Title: PF3D7_0627800 acetate--CoA ligase in Plasmodium falciparum

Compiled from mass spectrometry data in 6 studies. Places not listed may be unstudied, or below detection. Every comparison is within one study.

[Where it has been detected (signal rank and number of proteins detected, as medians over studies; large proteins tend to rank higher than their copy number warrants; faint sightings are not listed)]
- cultured cells [no. 810 of 3800 (2 studies, 620 to 1000)]
- cultured cells (Plasmodium falciparum with Homo sapiens) [no. 780 of 2500 (1 study)]
- gametocytes [no. 1200 of 4300 (1 study)]
- asexual blood stage (Plasmodium falciparum with Homo sapiens) [no. 1500 of 5900 (1 study)]
- stage V gametocytes [no. 1300 of 2300 (1 study)]

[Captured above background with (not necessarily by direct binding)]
- streptavidin pull-downs from schizont-stage Plasmodium falciparum NF54 parasites cultured in human erythrocytes | PfSAMS-GFP-BirA pull-down vs wild-type NF54 control pull-down | 6.2-fold (n=3)